== pep, Mitochondrial-processing peptidase subunit beta, Neurospora crassa ==

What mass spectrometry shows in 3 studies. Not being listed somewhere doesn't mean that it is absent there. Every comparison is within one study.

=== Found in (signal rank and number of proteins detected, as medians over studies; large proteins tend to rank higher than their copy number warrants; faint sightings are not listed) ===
- conidia [#60 of 3600 (1 study)]
- cultured cells [#100 of 3200 (2 studies)]
- mycelium [#130 of 3600 (1 study)]